# Proteins co-purifying with FLAG-tagged COA1 from Triton X-100-solubilised human HEK293T cells

COA1 is a small mitochondrial inner-membrane protein that the study identifies as a component of the MCIA complex (NDUFAF1, ECSIT, ACAD9, TMEM126B), which builds the ND2 module of complex I. FLAG-tagged COA1 was captured with anti-FLAG beads from HEK293T cells solubilised in Triton X-100. This detergent disrupts looser membrane associations. Parental HEK293T cells without the tagged protein served as the background control.

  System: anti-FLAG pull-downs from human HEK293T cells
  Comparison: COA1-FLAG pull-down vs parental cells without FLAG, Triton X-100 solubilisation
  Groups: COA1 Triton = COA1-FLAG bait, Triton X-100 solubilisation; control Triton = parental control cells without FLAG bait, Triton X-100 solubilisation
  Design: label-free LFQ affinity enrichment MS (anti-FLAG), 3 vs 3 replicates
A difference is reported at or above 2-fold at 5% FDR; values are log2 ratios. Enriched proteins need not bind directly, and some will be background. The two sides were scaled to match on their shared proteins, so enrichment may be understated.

Of 1201 proteins compared, 13 were enriched.

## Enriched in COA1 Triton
  COA1, Cytochrome c oxidase assembly factor 1 homolog  +7.4
  NDUFAF1, Complex I intermediate-associated protein 30, mitochondrial  +5.7
  ECSIT, Evolutionarily conserved signaling intermediate in Toll pathway, mitochondrial  +5.7
  ACAD9, Complex I assembly factor ACAD9, mitochondrial  +3.6
  PNPLA6, Patatin-like phospholipase domain-containing protein 6  +1.6
  MCU, Calcium uniporter protein, mitochondrial  +1.6
  PTDSS1, Phosphatidylserine synthase 1  +1.5
  ATP2A2, Sarcoplasmic/endoplasmic reticulum calcium ATPase 2  +1.4
  NEFM, Neurofilament medium polypeptide  +1.4
  STX5, Syntaxin-5  +1.4
  NFXL1, NF-X1-type zinc finger protein NFXL1  +1.4
  PLOD3, Multifunctional procollagen lysine hydroxylase and glycosyltransferase LH3  +1.1
  SEC62, Translocation protein SEC62  +1.1

Apart from the COA1 bait itself, the clearest partners are the MCIA components NDUFAF1, ECSIT and ACAD9. The remaining enriched proteins show only small increases, and several are ER membrane proteins (ATP2A2, SEC62, PTDSS1, PNPLA6) that may reflect co-solubilised membranes.